Title: Escherichia coli fatty-alcohol producer clones after 18 rounds of adaptive evolution compared with the starting strain

A fermentation-deficient Escherichia coli strain depends on a plasmid-encoded reverse β-oxidation pathway to regenerate NAD+ by making medium-chain fatty alcohols from glucose. Because its growth is tied to this pathway, it was evolved by serial anaerobic passage, and clones isolated after 18 rounds grew faster and produced more in bioreactors. Here those clones are compared with the unevolved parent, both grown in small M9 glucose cultures and harvested at 66 hours.

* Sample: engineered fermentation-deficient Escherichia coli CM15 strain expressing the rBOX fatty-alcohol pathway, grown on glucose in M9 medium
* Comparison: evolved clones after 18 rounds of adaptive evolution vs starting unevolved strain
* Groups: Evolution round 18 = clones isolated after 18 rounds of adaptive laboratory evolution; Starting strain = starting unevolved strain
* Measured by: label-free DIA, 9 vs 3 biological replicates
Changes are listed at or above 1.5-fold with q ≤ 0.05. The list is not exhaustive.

Of 465 proteins compared, 33 were higher and 43 lower in “Evolution round 18” than in “Starting strain”.

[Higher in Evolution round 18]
* clpA – ATP-dependent Clp protease ATP-binding subunit ClpA [P0ABH9] | 11×, 9/9 agree
* udp – Uridine phosphorylase [P12758] | 7.8×, 9/9 agree
* asnB – Asparagine synthetase B [glutamine-hydrolyzing] [P22106] | 7.8×, 9/9 agree
* lipA – Lipoyl synthase [P60716] | 6.1×, 9/9 agree
* hisJ – Histidine-binding periplasmic protein [P0AEU0] | 5.8×, 9/9 agree
* metB – Cystathionine gamma-synthase [P00935] | 5×, 9/9 agree
* rpoD – RNA polymerase sigma factor RpoD [P00579] | 4.6×, 9/9 agree
* yqhD – NADPH-dependent aldehyde reductase YqhD [Q46856] | 4.5×, 9/9 agree
* menB – 1,4-dihydroxy-2-naphthoyl-CoA synthase [P0ABU0] | 4.2×, 9/9 agree
* ppsA – Phosphoenolpyruvate synthase [P23538] | 4.1×, 9/9 agree
* pntA – NAD(P) transhydrogenase subunit alpha [P07001] | 3.4×, 9/9 agree
* pepT – Peptidase T [P29745] | 3.1×, 9/9 agree
* ybgI – GTP cyclohydrolase 1 type 2 homolog [P0AFP6] | 2.9×, 9/9 agree
* yeaG – Serine/threonine kinase YeaG [P0ACY3] | 2.7×, 9/9 agree
* clpX – ATP-dependent Clp protease ATP-binding subunit ClpX [P0A6H1] | 2.7×, 9/9 agree
* cbpA – Curved DNA-binding protein [P36659] | 2.6×, 9/9 agree
* deoB – Phosphopentomutase [P0A6K6] | 2.5×, 9/9 agree
* pheS – Phenylalanine--tRNA ligase alpha subunit [P08312] | 2.5×, 9/9 agree
* purT – Formate-dependent phosphoribosylglycinamide formyltransferase [P33221] | 2.4×, 9/9 agree
* ybeZ – PhoH-like protein [P0A9K3] | 2.2×, 9/9 agree
* rodZ – Cytoskeleton protein RodZ [P27434] | 2.1×, 9/9 agree
* valS – Valine--tRNA ligase [P07118] | 2.1×, 9/9 agree
* cysJ – Sulfite reductase [NADPH] flavoprotein alpha-component [P38038] | 2×, 9/9 agree
* thrS – Threonine--tRNA ligase [P0A8M3] | 1.9×, 9/9 agree
* dmsB – Anaerobic dimethyl sulfoxide reductase chain B [P18776] | 1.8×, 9/9 agree
* gapA – Glyceraldehyde-3-phosphate dehydrogenase A [P0A9B2] | 1.8×, 9/9 agree
* panC – Pantothenate synthetase [P31663] | 1.7×, 9/9 agree
* gpmI – 2,3-bisphosphoglycerate-independent phosphoglycerate mutase [P37689] | 1.6×, 9/9 agree
* cysK – Cysteine synthase A [P0ABK5] | 1.6×, 9/9 agree
* aroG – Phospho-2-dehydro-3-deoxyheptonate aldolase, Phe-sensitive [P0AB91] | 1.5×, 9/9 agree
* lysS/lysU – Lysine--tRNA ligase [P0A8N3] | 1.5×, 9/9 agree
* crr – PTS system glucose-specific EIIA component [P69783] | 1.5×, 9/9 agree
* purC – Phosphoribosylaminoimidazole-succinocarboxamide synthase [P0A7D7] | 1.5×, 9/9 agree

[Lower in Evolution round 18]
* tnaA – Tryptophanase [P0A853] | 7.5×, 8/8 agree
* aldA – Lactaldehyde dehydrogenase [P25553] | 7×, 8/8 agree
* sdhA – Succinate dehydrogenase flavoprotein subunit [P0AC41] | 6.1×, 8/8 agree
* rpsN – Small ribosomal subunit protein uS14 [P0AG59] | 5.7×, 8/8 agree
* pspB – Phage shock protein B [P0AFM9] | 5.5×, 9/9 agree
* pspC – Phage shock protein C [P0AFN2] | 5.1×, 9/9 agree
* mlaC – Intermembrane phospholipid transport system binding protein MlaC [P0ADV7] | 4.7×, 8/8 agree
* ybaY – Uncharacterized lipoprotein YbaY [P77717] | 4.6×, 6/6 agree
* ftnA – Bacterial non-heme ferritin [P0A998] | 3.6×, 9/9 agree
* cspC – Cold shock-like protein CspC [P0A9Y6] | 3.4×, 8/8 agree
* hchA – Protein/nucleic acid deglycase 1 [P31658] | 3.4×, 9/9 agree
* rpoZ – DNA-directed RNA polymerase subunit omega [P0A800] | 3.3×, 7/7 agree
* yggL – Uncharacterized protein YggL [P38521] | 3.3×, 9/9 agree
* yajC – Sec translocon accessory complex subunit YajC [P0ADZ7] | 3.1×, 4/4 agree
* rpmD – Large ribosomal subunit protein uL30 [P0AG51] | 2.9×, 9/9 agree
* gltA – Citrate synthase [P0ABH7] | 2.8×, 9/9 agree
* fabD – Malonyl CoA-acyl carrier protein transacylase [P0AAI9] | 2.7×, 9/9 agree
* acpP – Acyl carrier protein [P0A6A8] | 2.6×, 9/9 agree
* fabB – 3-oxoacyl-[acyl-carrier-protein] synthase 1 [P0A953] | 2.6×, 9/9 agree
* tolB – Tol-Pal system protein TolB [P0A855] | 2.5×, 9/9 agree
* tpx – Thiol peroxidase [P0A862] | 2.5×, 9/9 agree
* gnd – 6-phosphogluconate dehydrogenase, decarboxylating [P00350] | 2.4×, 9/9 agree
* hns – DNA-binding protein H-NS [P0ACF8] | 2.4×, 9/9 agree
* mdh – Malate dehydrogenase [P61889] | 2.4×, 9/9 agree
* ydfZ – Putative selenoprotein YdfZ [P64463] | 2.3×, 9/9 agree
* ridA – 2-iminobutanoate/2-iminopropanoate deaminase [P0AF93] | 2.2×, 9/9 agree
* sucC – Succinate--CoA ligase [ADP-forming] subunit beta [P0A836] | 2.2×, 9/9 agree
* grxD – Glutaredoxin 4 [P0AC69] | 2.1×, 9/9 agree
* trxA – Thioredoxin 1 [P0AA25] | 2.1×, 9/9 agree
* pgk – Phosphoglycerate kinase [P0A799] | 2×, 9/9 agree
* serC – Phosphoserine aminotransferase [P23721] | 2×, 9/9 agree
* rpsP – Small ribosomal subunit protein bS16 [P0A7T3] | 2×, 9/9 agree
* gpmA – 2,3-bisphosphoglycerate-dependent phosphoglycerate mutase [P62707] | 2×, 9/9 agree
* sodB – Superoxide dismutase [Fe] [P0AGD3] | 1.8×, 9/9 agree
* aceA – Isocitrate lyase [P0A9G6] | 1.7×, 9/9 agree
* rplV – Large ribosomal subunit protein uL22 [P61175] | 1.7×, 9/9 agree
* acnB – Aconitate hydratase B [P36683] | 1.6×, 9/9 agree
* hupA – DNA-binding protein HU-alpha [P0ACF0] | 1.6×, 9/9 agree
* rplL – Large ribosomal subunit protein bL12 [P0A7K2] | 1.6×, 9/9 agree
* fusA – Elongation factor G [P0A6M8] | 1.6×, 9/9 agree
* guaA – GMP synthase [glutamine-hydrolyzing] [P04079] | 1.5×, 9/9 agree
* fabI – Enoyl-[acyl-carrier-protein] reductase [NADH] FabI [P0AEK4] | 1.5×, 9/9 agree

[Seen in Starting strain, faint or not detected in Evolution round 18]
* cspE – Cold shock-like protein CspE [P0A972] | 3/3 replicates

The aldehyde reductase YqhD rises, in line with latent E. coli enzymes taking over steps of the synthetic pathway, and the NAD(P) transhydrogenase subunit PntA also increases. Falling proteins include TCA-cycle enzymes (sdhA, gltA, mdh, sucC), fatty-acid synthesis components (fabB, fabD, acpP) and phage shock proteins PspB and PspC. The evolved group combines clones from separate evolution lineages with different mutations, some of which lower expression of the pathway's enoyl-CoA reductase.